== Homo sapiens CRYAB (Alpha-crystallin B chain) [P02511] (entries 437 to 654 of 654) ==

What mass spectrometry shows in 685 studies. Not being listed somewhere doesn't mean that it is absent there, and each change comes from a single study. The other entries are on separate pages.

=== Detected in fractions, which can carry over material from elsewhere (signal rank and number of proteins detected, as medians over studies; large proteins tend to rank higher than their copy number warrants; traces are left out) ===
- amniotic fluid, extracellular vesicles [rank 740 of 3400 (2 studies, 410 to 1100)]
- virions (Human betaherpesvirus 5 with Homo sapiens) [rank 740 of 2800 (1 study)]
- U2OS cells, microtubule-enriched residue [rank 770 of 2800 (1 study)]
- myoblasts, membranes [rank 840 of 3000 (1 study)]
- iPSC-derived astrocytes, culture medium [rank 880 of 3100 (1 study)]
- vascular smooth muscle cells, extracellular vesicles [rank 970 of 3900 (1 study)]
- A549 cells, late endosomes (Homo sapiens with Influenza A virus) [rank 2000 of 7200 (1 study)]

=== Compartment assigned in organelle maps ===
- cytoplasm [liver]
- cytosol [SGBS adipocytes]

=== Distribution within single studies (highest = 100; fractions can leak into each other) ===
- kidney cancer cell lines 100, biliary tract cancer cell lines 88, ovary cancer cell lines 35, skin cancer cell lines 22, down to autonomic ganglia cancer cell lines 5
- HCC1569 cells 100, HCC1187 cells 64, BT-549 cells 19, SK-BR-3 cells 17, down to LCC2 cells 13
- HCC1599 cells 100, HCC2157 cells 89, HCC1937 cells 30, SUM185PE cells 26, down to MDA-MB-231 cells 23
- foreskin fibroblasts 100, embryoid bodies 26, induced pluripotent stem cells 11
- embryoid bodies 100, foreskin fibroblasts 58, embryonic stem cells 20
- foreskin fibroblasts 100, embryoid bodies 10, embryonic stem cells 9
- foreskin fibroblasts 100, 2102Ep cells 21
- pelvis 100, skull 96, vertebra 40
- adipocytes 100, white adipose tissue 86, stromal vascular fraction 7
- U2OS cells 100, RPE1 cells 10, HCT116 cells 9, HEK293T cells 3
- HuH-6 cells 100, SNU-182 cells 81, HuH-1 cells 27, Hep3B cells 10, down to HepG2 cells 1
- SK-MEL-2 cells 100, K562 cells 13
- Huh-6 cells 100, SNU-182 cells 81, HuH-1 cells 28, Hep3B cells 10, down to HepG2 cells 1
- GIN31 cells 100
- GIN31 cells membranes 100
- pancreatic stellate cells 100, PANC-1 and stellate cell co-culture 23
- pancreatic stellate cells 100, PANC-1 and stellate cell co-culture 17
- CaOV3 cells 100, KURAMOCHI cells 56, SK-OV-3 cells 26, OVSAHO cells 20, down to JHOC-5 cells 4
- fractions of aorta: anion exchange late peak 100, heparin cation exchange peak 60, whole extract 46

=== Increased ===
- A922500 (DGAT1 inhibitor, 72 h) vs untreated — human A375 melanoma cells — 1.9-fold (n=3)
- interferon alpha (500 U/mL, 16 h) vs untreated, in eGFP-expressing cells — human A549 cells with doxycycline-induced expression of a V5-tagged protein — 2.2-fold (n=3)
- doxycycline-induced EWSR1-FLI1 knockdown vs untreated — human A673 Ewing sarcoma cells with doxycycline-inducible EWSR1-FLI1 shRNA — 6.2-fold (n=3)
- term vs second trimester gestation — extracellular vesicles isolated from human amniotic fluid — 4.2-fold (n=6)
- TLR10 overexpression vs mock control, both in growth medium (day 0) — human ASC/TERT1 adipose-derived mesenchymal stem cells overexpressing TLR10 vs human ASC/TERT1 adipose-derived mesenchymal stem cells carrying an empty vector — 3.6-fold (n=3)
- osteogenic induction for 14 days vs growth medium (day 0), mock control cells — human ASC/TERT1 adipose-derived mesenchymal stem cells carrying an empty vector — 84-fold (n=3)
- osteogenic induction for 14 days vs growth medium (day 0), control shRNA cells — human ASC/TERT1 adipose-derived mesenchymal stem cells carrying a control shRNA vector — 130-fold (n=3)
- day 70 vs day 0 of differentiation — human cerebral organoids derived from stem cells — 2.3-fold (n=4)
- day 120 vs day 0 of differentiation — human cerebral organoids derived from stem cells — 6.9-fold (n=4)
- cortical organoids (IDMA medium) vs undifferentiated iPSCs — 10-week cortical organoids differentiated from human induced pluripotent stem cells vs human induced pluripotent stem cells (UCLiOO017-A-1 line) — quantified only in IDMA organoid (n=3)
- luminespib vs DMSO — CT5-3hTERT cancer-associated fibroblast spheroids — 2.5-fold (n=3)
- 120 days of differentiation vs undifferentiated stem cells — human neocortex-derived neuroepithelial stem cell cultures — 2.8-fold (n=2)
- rosiglitazone vs solvent control — adipocytes differentiated in culture from stromal vascular fraction cells of human subcutaneous adipose tissue — 3-fold (n=7)
- embryoid bodies vs iPSCs — embryoid bodies differentiated from human hi12 iPSCs vs human hi12 induced pluripotent stem cells — 2.3-fold (n=3)
- embryoid body differentiation vs undifferentiated stem cells — embryoid bodies differentiated from human H9 embryonic stem cells vs human H9 embryonic stem cells — 5-fold (n=3)
- doxycycline-induced EWSR1-FLI1 knockdown vs untreated — human EW-22 Ewing sarcoma cells with doxycycline-inducible EWSR1-FLI1 shRNA — 4.3-fold (n=3)
- 5 µM FRB44 vs untreated — patient-derived GNS166 glioma stem cells cultured as adherent neural stem cell cultures — 2.3-fold (n=4)
- YRDC knockdown vs control knockdown, both in high threonine medium — human GSC456 glioblastoma stem cells — 1.4-fold (n=4)
- gefitinib-resistant HCC827/GR vs parental HCC827 — human HCC827 lung adenocarcinoma cells — quantified only in GR resistant (n=3)
- AOX expression in COX6B1 knockout vs COX6B1 knockout — human HEK293 cells — 3.7-fold (n=3)
- ATP5F1B knockout vs wild type — human HEK293 cells — quantified only in ATP5F1B KO (n=3)
- MG132 vs DMSO in cysteine-free medium — human HEK293T cells — quantified only in MG132 cys-free (n=4)
- testosterone, follistatin and myokine cocktail combined vs untreated — human embryonic stem cell-derived skeletal muscle myotubes (GENEA016 line) differentiated in culture — 3.2-fold (n=3)
- follistatin vs untreated — human embryonic stem cell-derived skeletal muscle myotubes (GENEA016 line) differentiated in culture — 3.6-fold (n=3)
- tangle-bearing neurons from Alzheimer's disease vs control neurons — laser-microdissected hippocampal neurons (CA1 and subiculum) from post-mortem human brain — 1.8-fold (n=11)
- elesclomol with CuCl2 vs vehicle (DMSO) — human HT-1080 fibrosarcoma cells — 13-fold (n=3)
- ionizing radiation-induced senescence vs proliferating cells — human hTERT RPE-1 retinal pigment epithelial cells — 8.7-fold (n=4)
- 10 mM FAC vs untreated — human Huh7 hepatoma cells — 1.9-fold (n=4)
- 10 mM FAC with copper vs untreated — human Huh7 hepatoma cells — 8.9-fold (n=4)
- 10 mM FAC with copper vs 10 mM FAC alone — human Huh7 hepatoma cells — 4.7-fold (n=4)
- pro-fibrotic conditions (no bFGF, higher seeding density) vs control (bFGF) — decellularized extracellular matrix deposited by iPSC-derived cardiac fibroblasts — 18-fold (n=3)
- day 60 vs day 5 of maturation, wild type — human iPSC-derived cardiomyocytes — 150-fold (n=3)
- day 60 vs day 5 of maturation, cTnC D65A mutant — human iPSC-derived cardiomyocytes — 14-fold (n=3)
- passage 0 vs day 17 of differentiation — human induced pluripotent stem cells differentiated into keratinocytes in culture — 1.7-fold (n=5)
- LIN28A overexpression vs empty vector — human K562 cells stably transduced with a lentiviral vector — 1.6-fold (n=3)
- day 34 vs day 22 of differentiation — kidney organoids differentiated from human induced pluripotent stem cells — 24-fold (n=3)
- differentiation day 2 (48 h) vs proliferating myoblasts (day -1) — immortalized human KM155C25 skeletal muscle satellite cells — 2.3-fold (n=3)
- differentiation day 3 (72 h) vs proliferating myoblasts (day -1) — immortalized human KM155C25 skeletal muscle satellite cells — 4.3-fold (n=3)
- differentiation day 4 (96 h) vs proliferating myoblasts (day -1) — immortalized human KM155C25 skeletal muscle satellite cells — 5.8-fold (n=3)
- HFrEF without right ventricular dysfunction vs non-failing donor hearts — left ventricular myocardium of human hearts — 5.8-fold (n=10)
- HFrEF with right ventricular dysfunction vs non-failing donor hearts — left ventricular myocardium of human hearts — 4.8-fold (n=10)
- lymphocyte-rich hepatocellular carcinoma vs adjacent normal tissue — formalin-fixed paraffin-embedded liver tissue from patients with hepatocellular carcinoma — 1.7-fold (n=13)
- severe alcohol-related hepatitis vs healthy liver — RIPA-soluble protein fraction of human liver tissue — 2.8-fold (n=11)
- 10 nM R1881 vs ethanol vehicle — human LNCaP cells grown in charcoal-stripped serum medium — quantified only in R1881 (n=3)
- co-culture with neural progenitor cells vs spheroids alone — human MCF-7 breast cancer cells FACS-sorted from 3D spheroids — 1.3-fold (n=4)
- formalin-fixed paraffin-embedded vs fresh frozen preservation — WHO grade I meningioma tumour tissue from patients — 3.2-fold (n=8)
- day 2 vs day 0 of adipogenic induction, no inhibitor — human mesenchymal stem cells during induced adipogenic differentiation — 3.2-fold (n=3)
- doxycycline-induced EWSR1-FLI1 knockdown vs untreated — human MHH-ES-1 Ewing sarcoma cells with doxycycline-inducible EWSR1-FLI1 shRNA — 5.9-fold (n=3)
- E14 (1 µM, 18 h) vs DMSO — human MM.1S multiple myeloma cells — 1.9-fold (n=4)
- IGF1 supplementation vs none, day 5 of differentiation — primary human myotubes differentiated in culture from skeletal muscle myoblasts in serum-free medium — 2-fold (n=4)
- IGF1 supplementation vs none, day 7 of differentiation — primary human myotubes differentiated in culture from skeletal muscle myoblasts in serum-free medium — 1.6-fold (n=4)
- IGF1 supplementation vs none, day 8 of differentiation — primary human myotubes differentiated in culture from skeletal muscle myoblasts in serum-free medium — 1.6-fold (n=4)
- IGF1 supplementation vs none, day 9 of differentiation — primary human myotubes differentiated in culture from skeletal muscle myoblasts in serum-free medium — 1.9-fold (n=4); this study has 2 more such comparisons
- doxycycline-induced CDS2 knockout vs DMSO vehicle — human OMM2.5 uveal melanoma cells expressing Cas9 with a doxycycline-inducible CDS2 sgRNA — 1.6-fold (n=3)
- MEK inhibitor (72 h) vs DMSO — human high-grade serous ovarian cancer cells — 3.6-fold (n=3)
- wheldone (1 µM, 24 h) vs DMSO — human OVCAR3 ovarian cancer cells — 1.7-fold (n=3)
- RMC-7977 (168 h) vs DMSO — human PANC-1 pancreatic cancer cells — 2.3-fold (n=3)
- day 59 duct-like organoids vs day 13 pancreatic progenitors — pancreatic cells differentiated in vitro from human embryonic stem cell line HUES8 — 25-fold (n=3)
- day 3 vs day 0 of neuronal induction, 2D culture — human ReNcell neural stem cells differentiated into neurons — 7.5-fold (n=2)
- day 8 vs day 0 of neuronal induction, 2D culture — human ReNcell neural stem cells differentiated into neurons — 5.8-fold (n=2)
- day 18 vs day 0 of neuronal induction, 2D culture — human ReNcell neural stem cells differentiated into neurons — 5.3-fold (n=2)
- day 3 vs day 0 of neuronal induction, 3D culture — human ReNcell neural stem cells differentiated into neurons — 1.9-fold (n=2); this study has 2 more such comparisons
- 12 h after enzymatic dissociation vs undissociated monolayer — human induced pluripotent stem cell-derived retinal pigment epithelium monolayers — 1.4-fold (n=3)
- HFrEF without right ventricular dysfunction vs non-failing donor hearts — right ventricular myocardium of human hearts — 2.4-fold (n=10)
- HFrEF with right ventricular dysfunction vs non-failing donor hearts — right ventricular myocardium of human hearts — 2.2-fold (n=10)
- palbociclib 6 days vs 2 days — human RPE1 cells arrested in G1 with palbociclib — 2-fold (n=3)
- palbociclib alone (enlarged) vs palbociclib plus Torin1 for 6 days — human RPE1 cells arrested in G1 with palbociclib — 2.7-fold (n=3)
- FLCN knockout vs FLCN wild-type — human RPTEC/TERT1 renal proximal tubular epithelial cells — quantified only in FLCN knockout (n=3)
- FT671 vs DMSO, undifferentiated — human SH-SY5Y neuroblastoma cells — quantified only in Undiff FT671 (n=3)
- leiomyosarcoma vs undifferentiated pleomorphic sarcoma — formalin-fixed paraffin-embedded soft tissue sarcoma tumours from patients — 2.4-fold (n=10)
- doxycycline-induced EWSR1-FLI1 knockdown vs untreated — human TC-32 Ewing sarcoma cells with doxycycline-inducible EWSR1-FLI1 shRNA — 4.7-fold (n=3)
- 1 µM L41 (72 h) vs untreated — human U251 glioblastoma cells — 2.7-fold (n=3)
- 10 µM L41 (72 h) vs untreated — human U251 glioblastoma cells — 4.4-fold (n=3)
- 1 µM ALGERNON (72 h) vs untreated — human U251 glioblastoma cells — 2.3-fold (n=3)
- 10 µM ALGERNON (72 h) vs untreated — human U251 glioblastoma cells — 1.7-fold (n=3)
- Nutlin-3a (24 h) vs DMSO, in parental cells — human U2OS osteosarcoma cells — 1.7-fold (n=10)
- olaparib vs DMSO, both ARH3 knockout with 90 min H2O2 — chromatin fraction of human U2OS ARH3 knockout cells — 1.9-fold (n=4)
- EL133 vs DMSO — human U2OS cells — 2-fold (n=4)
- EL133 vs Bardoxolone — human U2OS cells — 1.6-fold (n=4)
- FLCN-deficient vs FLCN-reconstituted — human UOK257 renal carcinoma cells — 15-fold (n=2)
- severe obesity vs non-obese controls — visceral abdominal adipose tissue of adults — 3.4-fold (n=16)

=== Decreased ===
- adrenocortical tumour vs normal adrenal tissue — adrenal gland tissue from children — 3.7-fold (n=32)
- inflammatory cytokines (TNF-alpha, IL-6, sIL-6R) vs untreated — culture medium of human articular cartilage explants — 67-fold (n=3, technical repeats)
- Crohn's disease affected area vs control — ascending colon biopsies from pediatric patients — 1.6-fold (n=32)
- ulcerative colitis affected area vs control — ascending colon biopsies from pediatric patients — 2.5-fold (n=30)
- HIV-1 and SARS-CoV-2 co-infection vs mock — primary human brain astrocytes cultured from healthy cortical tissue — 2.8-fold (n=3)
- triple-negative breast tumor vs matched adjacent non-tumor tissue — surgically resected breast tissue from patients with triple-negative breast cancer — 12-fold (n=9)
- SARS-CoV-2 infection vs mock, both vehicle-treated — primary normal human bronchial epithelial cells (NHBE) grown in culture — 1.6-fold (n=6)
- oral squamous cell carcinoma vs normal-looking adjacent mucosa — buccal mucosa tissue of human patients — quantified only in normal control (n=4)
- development group (neonates and infants) vs children and adults — brain microvessels isolated from post-mortem human cortex — 2.5-fold (n=10)
- primary colorectal cancer tumour vs normal colon tissue — formalin-fixed paraffin-embedded tissue from colorectal cancer patients — 5.1-fold (n=16)
- primary colorectal carcinoma vs normal adjacent mucosa — colon tissue of patients with metastatic colorectal cancer — 6.9-fold (n=4)
- colorectal cancer tumor vs adjacent normal tissue — colon tissue from colorectal cancer patients — 6.1-fold (n=45)
- colorectal adenocarcinoma vs matched benign colonic mucosa — colorectal adenocarcinoma tissue of colorectal cancer patients vs colonic mucosa of colorectal cancer patients — 3.1-fold (n=15)
- UVA irradiation (7 days) vs unirradiated — primary normal human epidermal keratinocytes (NHEK) expanded in culture — 3.3-fold (n=3)
- active eosinophilic esophagitis vs controls without active disease — esophageal biopsies from people — 11-fold (n=15)
- eosinophilic esophagitis vs healthy control — esophageal epithelial biopsies from adults — 1.7-fold (n=10)
- neoplastic parenchyma vs histologically healthy acinar parenchyma — microdissected parenchymal regions of pancreas from pancreatic ductal adenocarcinoma patients — 2.9-fold (n=9)
- PNPLA3-I148M vs wild-type PNPLA3 — human Hep3B hepatoma cells with endogenous PNPLA3 (HiBiT-tagged) — 1.6-fold (n=8)
- PNPLA3-I148M vs wild-type PNPLA3, both treated with oleic acid for 16 h — human Hep3B hepatoma cells with endogenous PNPLA3 (HiBiT-tagged) — 2.4-fold (n=8)
- 10 µM tebufenpyrad vs DMSO, 24 h — differentiated human HepaRG liver cells — 2-fold (n=3)
- HCMV infection (72 h) vs mock, in wild-type cells — human HFF-1 foreskin fibroblasts — 1.6-fold (n=4)
- replicative senescent vs proliferative — NP-40-insoluble fraction of human IMR90 lung fibroblasts — 2.3-fold (n=4)
- replicative senescent vs proliferative, both ATP-supplemented — NP-40-insoluble fraction of human IMR90 lung fibroblasts — 3.1-fold (n=4)
- replicative senescent vs proliferative — NP-40-soluble fraction of human IMR90 lung fibroblasts — 4.2-fold (n=4)
- replicative senescent vs proliferative, both ATP-supplemented — NP-40-soluble fraction of human IMR90 lung fibroblasts — 3.8-fold (n=4)
- replicative senescent vs proliferative — total lysate of human IMR90 lung fibroblasts — 3.5-fold (n=4)
- replicative senescent vs proliferative cells — human IMR90 lung fibroblasts — 3.7-fold (n=4)
- replicative senescence vs proliferative cells — human IMR90 lung fibroblasts — 2.4-fold (n=4)
- replicative senescence vs proliferative — human IMR90 lung fibroblasts — 2.1-fold (n=4)
- replicative senescence vs proliferative, both treated with 8 uM Bortezomib for 4 h — human IMR90 lung fibroblasts — 2.1-fold (n=4)
- iPSC 201B7 vs parental dermal fibroblasts — human induced pluripotent stem cells 201B7 vs human dermal fibroblasts HDF1388 in culture — 160-fold (n=3)
- aneurysm tissue without thrombus vs control aorta — infrarenal abdominal aorta tissue from human adults — 6.1-fold (n=5)
- lesional psoriasis skin vs healthy control skin — laser-microdissected inner epidermis (excluding stratum corneum) of human skin biopsies — 2.7-fold (n=8)
- TNFα and IL-1β stimulation (14 days) vs unstimulated — small extracellular vesicles from the supernatant of human iPSC-derived astrocytes — 10-fold (n=5)
- hepatocellular carcinoma vs intrahepatic cholangiocarcinoma on normal liver — fresh-frozen tumour tissue from patients with liver or bile duct cancers — 2.1-fold (n=6)
- liver metastasis vs normal adjacent colon mucosa — liver tissue of patients with metastatic colorectal cancer vs colon tissue of patients with metastatic colorectal cancer — 15-fold (n=4)
- lung tumor vs normal tumor-adjacent tissue — lung tissue of non-small cell lung cancer patients — 1.8-fold (n=25)
- large cell carcinoma vs adenocarcinoma — early-stage non-small cell lung cancer tumours — 1.3-fold (n=22)
- baicalein vs control, both stimulated with TGF-β1 — human MRC-5 lung fibroblast cells — 1.5-fold (n=3)
- IFN-γ (48 h) vs no IFN-γ, both with negative control siRNA — human NCI-H1944 lung adenocarcinoma cells — 1.6-fold (n=3)
- IFN-γ (24 h) vs no IFN-γ, both with PTP4A1 siRNA — human NCI-H1944 lung adenocarcinoma cells — 1.5-fold (n=3)
- IFN-γ (48 h) vs no IFN-γ, both with PTP4A1 siRNA — human NCI-H1944 lung adenocarcinoma cells — 2.1-fold (n=3)
- PC3 prostate cancer cells vs benign RWPE-1 cells, both in MEM — human PC3 prostate cancer cells vs human RWPE-1 benign prostate epithelial cells — 50-fold (n=3)
- prostate cancer (all five grades pooled) vs benign prostatic hyperplasia — prostate tissue from men after radical prostatectomy — 1.8-fold (n=5)
- enlarged cells vs contact-inhibited cells, both in palbociclib for 6 days — human RPE1 cells arrested in G1 with palbociclib — 2.5-fold (n=3)
- 0.22 um filtration vs non-processed — stimulated whole saliva pooled from healthy adult volunteers — quantified only in Non-processed (n=3)
- rosiglitazone vs DMSO (4 days) — in vitro differentiated human SGBS adipocytes — 2.3-fold (n=4)
- 10 µM TBBPS vs DMSO (4 days) — in vitro differentiated human SGBS adipocytes — 2-fold (n=4)
- rosiglitazone vs DMSO (8 days) — in vitro differentiated human SGBS adipocytes — 3.8-fold (n=3)
- 10 µM TBBPA vs DMSO (8 days) — in vitro differentiated human SGBS adipocytes — 1.8-fold (n=4); this study has 3 more such comparisons
- differentiation for 10 days vs undifferentiated, wild type — human SH-SY5Y neuroblastoma cells — 2-fold (n=3)
- lesional vs normally looking skin of psoriasis patients — skin biopsies of human volunteers and psoriasis patients — 1.9-fold (n=5)
- 7 days after wounding vs 1 day after wounding — full-thickness skin biopsies from leg wounds of healthy older adults — 1.7-fold (n=14)
- CDS2 knockout vs control sgRNA — human SK-MEL-2 melanoma cells — 1.7-fold (n=4)
- KSR1 knockout vs parental — human SK-MEL-239 BRAF V600E melanoma cells — 20-fold (n=3)
- periprosthetic joint infection vs non-infectious arthroplasty failure — sonicate fluid from arthroplasty components removed at revision surgery from people — 3.7-fold (n=24)

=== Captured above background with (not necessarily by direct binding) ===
- HSP27 immunoprecipitation vs beads-only control — anti-HSP27 immunoprecipitations from human LNCaP prostate cancer cells — quantified only in HSP27 IP (n=3)
- STAT1-TurboID vs TurboID-GFP, no IFN-α2 — streptavidin pull-downs of biotinylated proteins from human MRC-5/hTERT lung fibroblasts expressing TurboID fusions — 2.8-fold (n=3)
- STAT2-TurboID vs TurboID-GFP, no IFN-α2 — streptavidin pull-downs of biotinylated proteins from human MRC-5/hTERT lung fibroblasts expressing TurboID fusions — 3.5-fold (n=3)
- StcE E447D pull-down vs unenriched lysate — StcE E447D mucin pull-downs from human OVCAR-3 ovarian cancer cell lysate vs human OVCAR-3 ovarian cancer cell lysate — 23-fold (n=3)
- endocytosed biotinylated capture vs control capture, hypoxia — streptavidin pull-downs from patient-derived glioblastoma culture U3017MG — quantified only in Endocytosed hypoxia (n=3)
- 3D spheres enriched for cancer stem cells vs adherent 2D culture — primary high-grade serous ovarian cancer cells derived from patient ascites and cultured ex vivo — 1.8-fold (n=10)
- Flag-VHL pull-down vs control pull-down — anti-FLAG pull-downs from human RCC4 cells — 3.2-fold (n=3)
- anti-TBC1D4 pull-down (basal) vs control IgG — anti-TBC1D4 immunoprecipitates from human skeletal muscle — 2.1-fold (n=4)
- anti-TBC1D4 pull-down (insulin-stimulated) vs control IgG — anti-TBC1D4 immunoprecipitates from human skeletal muscle — 2.4-fold (n=4)
- anti-SUMO2/3 IP vs control IgG IP, in SENP3 knockout cells — immunoprecipitates from human U2OS cells — 2.4-fold (n=3)
- G3BP1-APEX vs NES-APEX pull-down, both with DMSO and arsenate stress — streptavidin pull-downs of APEX-biotinylated proteins from tetracycline-induced human U2OS cells under sodium arsenate stress — 5.8-fold (n=3)
- G3BP1-APEX vs NES-APEX pull-down, both with QUMA-1 and arsenate stress — streptavidin pull-downs of APEX-biotinylated proteins from tetracycline-induced human U2OS cells under sodium arsenate stress — 6.1-fold (n=4)
- GFP-VPS4a pull-down vs GFP control pull-down — anti-GFP pull-downs from human U2OS cells — 23-fold (n=3)
- TurboID-TAp53γ pull-down vs TurboID alone — streptavidin pull-downs from human U2OS Flp-In T-REx cells expressing TurboID fusions, induced with tetracycline for 24 h — 2.1-fold (n=3)
- TurboID-Δ133p53α pull-down vs TurboID alone — streptavidin pull-downs from human U2OS Flp-In T-REx cells expressing TurboID fusions, induced with tetracycline for 24 h — 3.7-fold (n=3)
- FRS2-APEX2 pull-down vs FRS2-mNeonGreen no-APEX control, in serum-free medium — streptavidin pull-downs of biotin-phenol-labeled proteins from human UW228 medulloblastoma cells expressing FRS2 fusions — 3-fold (n=3)

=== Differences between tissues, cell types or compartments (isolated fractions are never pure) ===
- embryonal carcinoma cells vs foreskin fibroblasts — Homo sapiens — 4.4-fold lower (n=3)
- primary adipocytes vs stromal vascular fraction — Homo sapiens — 14-fold higher (n=7)
- anion exchange late peak vs protein extract — guanidine-HCl extracts of thoracic aortic aneurysm tissue from patients — 1.7-fold higher (n=3)
- density fraction 4 (endo-lysosomal-enriched EVs) vs fraction 1 (plasma membrane-enriched EVs) — extracellular vesicles isolated by density gradient from postmortem brain tissue of individuals with Alzheimer's disease — 2.1-fold higher (n=8)
- density fraction 8 vs fraction 1 — extracellular vesicles isolated by density gradient from postmortem brain tissue of individuals with Alzheimer's disease — 2.2-fold higher (n=5)
- cancer-associated fibroblasts vs cancer cell lines — Homo sapiens — 21-fold higher (n=3)
- artery vs adjacent parenchyma, non-demented control — Homo sapiens — 2.9-fold lower (n=4)
- isolated cerebral vessels vs bulk cortical tissue — cortical brain tissue of healthy adult humans — 5.5-fold lower (n=4)
- embryonic stem cells vs foreskin fibroblasts — Homo sapiens — quantified only in Fibroblasts (n=3)
- FOXJ1-positive vs FOXJ1-negative epithelium — laser-microdissected epithelial cells from human fallopian tube lesions and high-grade serous carcinoma — 1.8-fold lower (n=25)
- fibroblasts vs embryonic stem cells — Homo sapiens — 13-fold higher (n=3)
- fibroblastic foci vs IPF alveoli — laser-capture microdissected formalin-fixed lung tissue from humans — 8.2-fold higher (n=12)
- fibroblasts vs iPSCs — Homo sapiens — 9.1-fold higher (n=3)
- foreskin fibroblasts vs H9 embryonic stem cells — Homo sapiens — 2.9-fold higher (n=3)
- foreskin fibroblasts vs HS980 embryonic stem cells — Homo sapiens — 11-fold higher (n=3)
- nuclear vs cytoplasmic fraction, mock-infected — Homo sapiens foreskin fibroblasts — 4.8-fold lower (n=3)
- hepatic stellate cells vs hepatocytes — Homo sapiens — quantified only in Stellate cells (n=3)
- KURAMOCHI vs OVSAHO cells — Homo sapiens — 2.7-fold higher (n=6)
- KURAMOCHI vs NIHOVCAR3 cells — Homo sapiens — 3.4-fold higher (n=6)
- KURAMOCHI vs CAOV3 cells — Homo sapiens — 1.8-fold lower (n=6)
- blood vessels vs alveoli — laser-microdissected formalin-fixed paraffin-embedded lung sections from people with idiopathic pulmonary fibrosis — 16-fold higher (n=3)
- islets vs exocrine tissue, non-pregnant — Homo sapiens — 2.3-fold lower (n=6)
- stroma vs tumor epithelium — Homo sapiens — 3.4-fold higher (n=15)
- PC3 vs 22RV1 cells, both vehicle controls in full medium — Homo sapiens — quantified only in 22RV1 control (n=2)
- fast-twitch vs slow-twitch fibers, before training — Homo sapiens skeletal muscle fibers — 1.6-fold lower (n=5)
- skull vs vertebra — Homo sapiens — 2.4-fold higher (n=15)
- tumor cell compartment vs stroma compartment, primary tumor — Homo sapiens — quantified only in Primary stroma (n=12)
- type 2 vs type 1 fibres, before training — Homo sapiens — 1.6-fold lower (n=5)
- whole adipose tissue vs stromal vascular fraction — Homo sapiens — 13-fold higher (n=7)
- white matter vs cortex in control brain — laser-microdissected formalin-fixed post-mortem human brain tissue — 8.8-fold higher (n=3)

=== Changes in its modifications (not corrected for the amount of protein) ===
- S19 phosphorylation (P02511): 10% serum (10 min) vs untreated — human cardiac myocytes (HCM) in culture — 1.6-fold higher (n=4)
- S19 phosphorylation (E9PR44): 1 µM L41 (72 h) vs untreated — human U251 glioblastoma cells — 2.5-fold higher (n=4)
- S19 phosphorylation (E9PR44): 10 µM L41 (72 h) vs untreated — human U251 glioblastoma cells — 5.1-fold higher (n=4)
- S19 phosphorylation (E9PR44): 1 µM ALGERNON (72 h) vs untreated — human U251 glioblastoma cells — 2.5-fold higher (n=4)
- S19 phosphorylation (E9PR44): 10 µM ALGERNON (72 h) vs untreated — human U251 glioblastoma cells — 1.9-fold higher (n=4)
- S59 phosphorylation (P02511): 10% serum (10 min) vs untreated — human cardiac myocytes (HCM) in culture — 2.7-fold higher (n=4)
- T158 phosphorylation (P02511): 10% serum (10 min) vs untreated — human cardiac myocytes (HCM) in culture — 4.9-fold higher (n=4)